## Saccharomyces cerevisiae RPC40 (DNA-directed RNA polymerases I and III subunit RPAC1)

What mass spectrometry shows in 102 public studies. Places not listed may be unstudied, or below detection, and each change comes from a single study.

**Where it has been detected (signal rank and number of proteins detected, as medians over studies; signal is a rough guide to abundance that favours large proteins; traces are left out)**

cultured cells | no. 580 of 2900 (86 studies, middle half 460 to 720)
meiotic cells | no. 840 of 2600 (1 study)
colonies | no. 1200 of 2500 (1 study)

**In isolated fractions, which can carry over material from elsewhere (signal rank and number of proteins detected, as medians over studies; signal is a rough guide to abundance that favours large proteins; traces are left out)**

cultured cells, nucleus | no. 200 of 3400 (2 studies, 170 to 240)
cultured cells, 24,000 g pellet | no. 210 of 3400 (1 study)
cultured cells, 78,000 g pellet | no. 220 of 2800 (1 study)
cultured cells, 12,000 g pellet | no. 260 of 3600 (1 study)
cultured cells, chromatin | no. 300 of 4300 (2 studies, 250 to 340)
cultured cells, ribosomes | no. 220 of 1900 (1 study)
cultured cells, pellet fraction (high molecular weight complexes) | no. 150 of 830 (1 study)
cultured cells, size-exclusion fraction 5 (high molecular weight) | no. 150 of 610 (1 study)
cultured cells, 6,000 g pellet | no. 390 of 4000 (1 study)
cultured cells, size-exclusion fraction 6 (high molecular weight) | no. 160 of 580 (1 study)
cultured cells, insoluble fraction | no. 430 of 3000 (2 studies, 330 to 540)
cultured cells, soluble fraction | no. 460 of 2700 (3 studies, 360 to 540)
cultured cells, cytosol | no. 480 of 2600 (1 study)
cultured cells, 1,000 g pellet | no. 640 of 3900 (1 study)
cultured cells, 3,000 g pellet | no. 720 of 3900 (1 study)
cultured cells, mitochondria | no. 760 of 3500 (2 studies, 430 to 1100)

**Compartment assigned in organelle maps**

nucleus | yeast cells

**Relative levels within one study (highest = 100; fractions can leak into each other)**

fractions of cultured cells: 100 kDa filter retentate 100, 50 kDa filter retentate 30, 30 kDa filter retentate 27
fractions of cultured cells: 24,000 g pellet 100, 78,000 g pellet 97, 12,000 g pellet 86, 6,000 g pellet 65, down to 3,000 g pellet 37

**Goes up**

Saccharomyces cerevisiae chemostat cultures at dilution rate 0.2 per hour; nitrogen limitation (C/N 30) vs carbon limitation: 1.9x (n=2)
Saccharomyces cerevisiae chemostat cultures at dilution rate 0.2 per hour; nitrogen limitation (C/N 50) vs carbon limitation: 2.9x (n=2)
Saccharomyces cerevisiae chemostat cultures at dilution rate 0.2 per hour; nitrogen limitation (C/N 115) vs carbon limitation: 3x (n=2)
Saccharomyces cerevisiae cells; 2 h recovery vs YPE growth, wild type: 1.7x (n=3)

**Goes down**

wild-type Saccharomyces cerevisiae cells grown in SCD medium; tunicamycin (4 h) vs untreated: 2x (n=4)
wild-type Saccharomyces cerevisiae cells grown in SCD medium; tunicamycin (4 h) vs untreated, in rpn4 deletion cells: 1.5x (n=4)
chromatin fraction of alpha-factor G1-arrested Saccharomyces cerevisiae cells; Zeocin vs untreated, in wild-type cells: 1.9x (n=3)
whole-cell homogenate of Saccharomyces cerevisiae (strain SSY122) cells grown in SCD medium; 2 ug/ml tunicamycin (3 h) vs untreated: 1.7x (n=3)
Saccharomyces cerevisiae cells; ethanol vs glucose as carbon source, wild type: 1.5x (n=4)

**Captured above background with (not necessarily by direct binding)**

TAP-tag purifications from Saccharomyces cerevisiae cells vs total protein extract of Saccharomyces cerevisiae cells; Dhh1-TAP pull-down vs total extract: 15x (n=3)
TAP-tag purifications from Saccharomyces cerevisiae cells vs total protein extract of Saccharomyces cerevisiae cells; Lsm1-TAP pull-down vs total extract: 13x (n=3)
TAP-tag purifications from Saccharomyces cerevisiae cells vs total protein extract of Saccharomyces cerevisiae cells; Lsm7-TAP pull-down vs total extract: 14x (n=3)
TAP-tag purifications from Saccharomyces cerevisiae cells vs total protein extract of Saccharomyces cerevisiae cells; Pat1-TAP pull-down vs total extract: 13x (n=3)
FTP affinity purifications from Saccharomyces cerevisiae cells; wild-type uS5-FTP pull-down vs FTP alone: quantified only in uS5 wild type (n=4)
GFP-trap pull-downs from Saccharomyces cerevisiae W303 cells; Mcm4-GFP pull-down vs untagged control, both untreated: 3.4x (n=4)
GFP-trap pull-downs from Saccharomyces cerevisiae W303 cells; Mcm4-GFP pull-down vs untagged control, both with MMS: 3.2x (n=3)

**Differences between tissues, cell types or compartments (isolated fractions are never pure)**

high-speed sedimentation fractions of cross-linked lysate of Saccharomyces cerevisiae cells expressing Myc-tagged Tpk3; pellet vs supernatant fraction, unstressed: 3.7x higher (n=3)

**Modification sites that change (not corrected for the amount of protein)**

T16 phosphorylation (P07703): Saccharomyces cerevisiae wild-type cells grown in synthetic dextrose complete medium; nitrogen starvation vs exponential growth, wild type: 1.7x lower (n=6)